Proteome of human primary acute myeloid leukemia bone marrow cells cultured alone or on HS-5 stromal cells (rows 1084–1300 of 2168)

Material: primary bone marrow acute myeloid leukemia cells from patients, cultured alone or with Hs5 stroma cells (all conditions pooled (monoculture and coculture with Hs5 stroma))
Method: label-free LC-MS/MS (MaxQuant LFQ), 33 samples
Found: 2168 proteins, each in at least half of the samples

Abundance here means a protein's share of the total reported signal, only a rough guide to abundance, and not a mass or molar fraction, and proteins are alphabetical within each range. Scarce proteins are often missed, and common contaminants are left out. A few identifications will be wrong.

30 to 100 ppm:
Symbol	Accession	Protein
ABI1	Q8IZP0	Abl interactor 1
ACOT9	Q9Y305	Acyl-coenzyme A thioesterase 9, mitochondrial
ADD1	P35611	Alpha-adducin
ADSL	P30566	Adenylosuccinate lyase
AIMP2	Q13155	Aminoacyl tRNA synthase complex-interacting multifunctional protein 2
ALAD	P13716	Delta-aminolevulinic acid dehydratase
ALDH6A1	Q02252	Methylmalonate-semialdehyde/malonate-semialdehyde dehydrogenase [acylating], mitochondrial
AP2A1	O95782	AP-2 complex subunit alpha-1
AP3B1	O00203	AP-3 complex subunit beta-1
ATG3	Q9NT62	Ubiquitin-like-conjugating enzyme ATG3
ATL3	Q6DD88	Atlastin-3
ATOX1	O00244	Copper transport protein ATOX1
ATP5MK	Q96IX5	ATP synthase F(0) complex subunit k, mitochondrial
ATP6V0D1	P61421	V-type proton ATPase subunit d 1
ATXN10	Q9UBB4	Ataxin-10
ATXN2L	Q8WWM7	Ataxin-2-like protein
BACC1	Q8IXM2	BPTF-associated chromatin complex component 1
BAG6	P46379	Large proline-rich protein BAG6
BASP1	P80723	Brain acid soluble protein 1
BAZ1B	Q9UIG0	Tyrosine-protein kinase BAZ1B
BCAP31	P51572	B-cell receptor-associated protein 31
BCAS2	O75934	Pre-mRNA-splicing factor SPF27
BID	P55957	BH3-interacting domain death agonist
BLMH	Q13867	Bleomycin hydrolase
BOLA2	Q9H3K6	BolA-like protein 2
CA1	P00915	Carbonic anhydrase 1
CAP1	Q01518	Adenylyl cyclase-associated protein 1
CBX5	P45973	Chromobox protein homolog 5
CCDC124	Q96CT7	Coiled-coil domain-containing protein 124
CDC5L	Q99459	Cell division cycle 5-like protein
CDK5RAP3	Q96JB5	CDK5 regulatory subunit-associated protein 3
CDKN2AIP	Q9NXV6	CDKN2A-interacting protein
CHERP	Q8IWX8	Calcium homeostasis endoplasmic reticulum protein
CHMP1B	Q7LBR1	Charged multivesicular body protein 1b
CIRBP	Q14011	Cold-inducible RNA-binding protein
CLTB	P09497	Clathrin light chain B
CNBP	P62633	CCHC-type zinc finger nucleic acid binding protein
COMMD9	Q9P000	COMM domain-containing protein 9
COPS5	Q92905	COP9 signalosome complex subunit 5
COPS6	Q7L5N1	COP9 signalosome complex subunit 6
CTNNBL1	Q8WYA6	Beta-catenin-like protein 1
CYBB	P04839	NADPH oxidase 2
CZIB	Q9NWV4	CXXC motif containing zinc binding protein
DBN1	Q16643	Drebrin
DDX42	Q86XP3	ATP-dependent RNA helicase DDX42
DEF6	Q9H4E7	Differentially expressed in FDCP 6 homolog
DHRS4	Q9BTZ2	Dehydrogenase/reductase SDR family member 4
DNAJB1	P25685	DnaJ homolog subfamily B member 1
DNAJC13	O75165	DnaJ homolog subfamily C member 13
DPY30	Q9C005	Protein dpy-30 homolog
DSTN	P60981	Destrin
DYNLRB1/DYNLRB2	Q9NP97	Dynein light chain roadblock-type 1
EDC4	Q6P2E9	Enhancer of mRNA-decapping protein 4
EIF4E	P06730	Eukaryotic translation initiation factor 4E
EIF4G2	P78344	Eukaryotic translation initiation factor 4 gamma 2
EIF5B	O60841	Eukaryotic translation initiation factor 5B
EPB41	P11171	Protein 4.1
FAM107B	Q9H098	Protein FAM107B
FAM114A2	Q9NRY5	Protein FAM114A2
FARSA	Q9Y285	Phenylalanine--tRNA ligase alpha subunit
FKBP2	P26885	Peptidyl-prolyl cis-trans isomerase FKBP2
GAA	P10253	Lysosomal alpha-glucosidase
GAR1	Q9NY12	H/ACA ribonucleoprotein complex subunit 1
GET3	O43681	ATPase GET3
GLRX3	O76003	Glutaredoxin-3
GM2A	P17900	Ganglioside GM2 activator
GNB2	P62879	Guanine nucleotide-binding protein G(I)/G(S)/G(T) subunit beta-2
GRPEL1	Q9HAV7	GrpE protein homolog 1, mitochondrial
GUSB	P08236	Beta-glucuronidase
H1-3/H1-1	P16402	Histone H1.3
HEBP1	Q9NRV9	Heme-binding protein 1
HGS	O14964	Hepatocyte growth factor-regulated tyrosine kinase substrate
HIBADH	P31937	3-hydroxyisobutyrate dehydrogenase, mitochondrial
HK3	P52790	Hexokinase-3
HMGB3	O15347	High mobility group protein B3
HNRNPK	P61978	Heterogeneous nuclear ribonucleoprotein K
HPCAL1/HPCA	P37235	Hippocalcin-like protein 1
HSD17B11	Q8NBQ5	Estradiol 17-beta-dehydrogenase 11
IFI30	P13284	Gamma-interferon-inducible lysosomal thiol reductase
ILK	Q13418	Scaffold protein ILK
IMPA1	P29218	Inositol monophosphatase 1
ISOC2	Q96AB3	Isochorismatase domain-containing protein 2
ITGB1	P05556	Integrin beta-1
KDM1A	O60341	Lysine-specific histone demethylase 1A
KLC1	Q07866	Kinesin light chain 1
LAMTOR2	Q9Y2Q5	Ragulator complex protein LAMTOR2
LAMTOR4	Q0VGL1	Ragulator complex protein LAMTOR4
LARP1	Q6PKG0	La-related protein 1
LMAN1	P49257	Protein ERGIC-53
LPXN	O60711	Leupaxin
LRPAP1	P30533	Alpha-2-macroglobulin receptor-associated protein
LSM2	Q9Y333	U6 snRNA-associated Sm-like protein LSm2
MANBA	O00462	Beta-mannosidase
MAP2K1	Q02750	Dual specificity mitogen-activated protein kinase kinase 1
MAP2K2	P36507	Dual specificity mitogen-activated protein kinase kinase 2
MAPK14	Q16539	Mitogen-activated protein kinase 14
MCTS1	Q9ULC4	Malignant T-cell-amplified sequence 1
METAP2	P50579	Methionine aminopeptidase 2
MRPL44	Q9H9J2	Large ribosomal subunit protein mL44
MSH6	P52701	DNA mismatch repair protein Msh6
MT2A/MT1X/MT1G/…	P02795	Metallothionein-2
MYG1	Q9HB07	MYG1 exonuclease
NAA10/NAA11	P41227	N-alpha-acetyltransferase 10
NAA15	Q9BXJ9	N-alpha-acetyltransferase 15, NatA auxiliary subunit
NAA50	Q9GZZ1	N-alpha-acetyltransferase 50
NADK2	Q4G0N4	NAD kinase 2, mitochondrial
NCBP1	Q09161	Nuclear cap-binding protein subunit 1
NCF1/NCF1B/NCF1C	P14598	Neutrophil cytosol factor 1
NCF4	Q15080	Neutrophil cytosol factor 4
NCSTN	Q92542	Nicastrin
NDUFA4	O00483	Cytochrome c oxidase subunit NDUFA4
NDUFA5	Q16718	NADH dehydrogenase [ubiquinone] 1 alpha subcomplex subunit 5
NDUFA8	P51970	NADH dehydrogenase [ubiquinone] 1 alpha subcomplex subunit 8
NDUFB10	O96000	NADH dehydrogenase [ubiquinone] 1 beta subcomplex subunit 10
NDUFS6	O75380	NADH dehydrogenase [ubiquinone] iron-sulfur protein 6, mitochondrial
NDUFV1	P49821	NADH dehydrogenase [ubiquinone] flavoprotein 1, mitochondrial
NDUFV3	P56181	NADH dehydrogenase [ubiquinone] flavoprotein 3, mitochondrial
NEK9	Q8TD19	Serine/threonine-protein kinase Nek9
NIBAN1	Q9BZQ8	Protein Niban 1
NRBP1	Q9UHY1	Nuclear receptor-binding protein
NUP155	O75694	Nuclear pore complex protein Nup155
NUP214	P35658	Nuclear pore complex protein Nup214
NUP50	Q9UKX7	Nuclear pore complex protein Nup50
P4HA1	P13674	Prolyl 4-hydroxylase subunit alpha-1
PABPC4	Q13310	Polyadenylate-binding protein 4
PAXX	Q9BUH6	Protein PAXX
PDAP1	Q13442	28 kDa heat- and acid-stable phosphoprotein
PDS5A	Q29RF7	Sister chromatid cohesion protein PDS5 homolog A
PFDN1	O60925	Prefoldin subunit 1
PFDN6	O15212	Prefoldin subunit 6
PGAM5	Q96HS1	Serine/threonine-protein phosphatase PGAM5, mitochondrial
PICALM	Q13492	Phosphatidylinositol-binding clathrin assembly protein
PITPNB	P48739	Phosphatidylinositol transfer protein beta isoform
PLEKHO2	Q8TD55	Pleckstrin homology domain-containing family O member 2
PNPT1	Q8TCS8	Polyribonucleotide nucleotidyltransferase 1, mitochondrial
POLDIP3	Q9BY77	Polymerase delta-interacting protein 3
PPIH	O43447	Peptidyl-prolyl cis-trans isomerase H
PPIL1	Q9Y3C6	Peptidyl-prolyl cis-trans isomerase-like 1
PPP3CA	Q08209	Protein phosphatase 3 catalytic subunit alpha
PPP6C	O00743	Serine/threonine-protein phosphatase 6 catalytic subunit
PREP	P48147	Prolyl endopeptidase
PRKAR2A	P13861	cAMP-dependent protein kinase type II-alpha regulatory subunit
PRMT5	O14744	Protein arginine N-methyltransferase 5
PSMB10	P40306	Proteasome subunit beta type-10
PSMD9	O00233	26S proteasome non-ATPase regulatory subunit 9
PTBP3	O95758	Polypyrimidine tract-binding protein 3
PTPA	Q15257	Serine/threonine-protein phosphatase 2A activator
PTPN11	Q06124	Tyrosine-protein phosphatase non-receptor type 11
RAB21	Q9UL25	Ras-related protein Rab-21
RAD21	O60216	Double-strand-break repair protein rad21 homolog
RAD23A	P54725	UV excision repair protein RAD23 homolog A
RAP1GDS1	P52306	Rap1 GTPase-GDP dissociation stimulator 1
RBBP4	Q09028	Histone-binding protein RBBP4
RBM17	Q96I25	Splicing factor 45
RBM8A	Q9Y5S9	RNA-binding protein 8A
RELA	Q04206	Transcription factor p65
RNPS1	Q15287	RNA-binding protein with serine-rich domain 1
RPE	Q96AT9	Ribulose-phosphate 3-epimerase
RPL26	P61254	Large ribosomal subunit protein uL24
RPS15	P62841	Small ribosomal subunit protein uS19
RPS29	P62273	Small ribosomal subunit protein uS14
RSU1	Q15404	Ras suppressor protein 1
SCCPDH	Q8NBX0	Saccharopine dehydrogenase-like oxidoreductase
SCFD1	Q8WVM8	Sec1 family domain-containing protein 1
SEC24C	P53992	Protein transport protein Sec24C
SEPTIN11	Q9NVA2	Septin-11
SF3B6	Q9Y3B4	Splicing factor 3B subunit 6
SFXN3	Q9BWM7	Sideroflexin-3
SGTA	O43765	Small glutamine-rich tetratricopeptide repeat-containing protein alpha
SH3GLB1	Q9Y371	Endophilin-B1
SMAP2	Q8WU79	Stromal membrane-associated protein 2
SMARCD2	Q92925	SWI/SNF-related matrix-associated actin-dependent regulator of chromatin subfamily D member 2
SMARCE1	Q969G3	SWI/SNF-related matrix-associated actin-dependent regulator of chromatin subfamily E member 1
SMC4	Q9NTJ3	Structural maintenance of chromosomes protein 4
SMCHD1	A6NHR9	Structural maintenance of chromosomes flexible hinge domain-containing protein 1
SMS	P52788	Spermine synthase
SNRPC	P09234	U1 small nuclear ribonucleoprotein C
SNX5	Q9Y5X3	Sorting nexin-5
SPCS2	Q15005	Signal peptidase complex subunit 2
SRP68	Q9UHB9	Signal recognition particle subunit SRP68
SRPRA	P08240	Signal recognition particle receptor subunit alpha
SRSF10	O75494	Serine/arginine-rich splicing factor 10
SRSF11	Q05519	Serine/arginine-rich splicing factor 11
STAT3	P40763	Signal transducer and activator of transcription 3
STK10	O94804	Serine/threonine-protein kinase 10
STX7	O15400	Syntaxin-7
SUMO1	P63165	Small ubiquitin-related modifier 1
SUPT5H	O00267	Transcription elongation factor SPT5
TAOK3	Q9H2K8	Serine/threonine-protein kinase TAO3
TAPBP	O15533	Tapasin
THOP1	P52888	Thimet oligopeptidase
TIMM9	Q9Y5J7	Mitochondrial import inner membrane translocase subunit Tim9
TMED2	Q15363	Transmembrane emp24 domain-containing protein 2
TOMM40	O96008	Mitochondrial import receptor subunit TOM40 homolog
TOMM70	O94826	Mitochondrial import receptor subunit TOM70
TRNT1	Q96Q11	CCA tRNA nucleotidyltransferase 1, mitochondrial
TSNAX	Q99598	Translin-associated protein X
TST	Q16762	Thiosulfate sulfurtransferase
TUBB8	Q3ZCM7	Tubulin beta-8 chain
TXNDC17	Q9BRA2	Thioredoxin domain-containing protein 17
TXNL1	O43396	Thioredoxin-like protein 1
UBA3	Q8TBC4	NEDD8-activating enzyme E1 catalytic subunit
UBE2K	P61086	Ubiquitin-conjugating enzyme E2 K
UBE2V1	Q13404	Ubiquitin-conjugating enzyme E2 variant 1
UCHL3	P15374	Ubiquitin carboxyl-terminal hydrolase isozyme L3
UCHL5	Q9Y5K5	Ubiquitin carboxyl-terminal hydrolase isozyme L5
UFC1	Q9Y3C8	Ubiquitin-fold modifier-conjugating enzyme 1
UFM1	P61960	Ubiquitin-fold modifier 1
VAPA	Q9P0L0	Vesicle-associated membrane protein-associated protein A
VTA1	Q9NP79	Vacuolar protein sorting-associated protein VTA1 homolog
WDFY1	Q8IWB7	WD repeat and FYVE domain-containing protein 1
WDR18	Q9BV38	WD repeat-containing protein 18
WDR5	P61964	WD repeat-containing protein 5
WIPF1	O43516	WAS/WASL-interacting protein family member 1
XPNPEP1	Q9NQW7	Xaa-Pro aminopeptidase 1
XPOT	O43592	Exportin-T
ZNF207	O43670	BUB3-interacting and GLEBS motif-containing protein ZNF207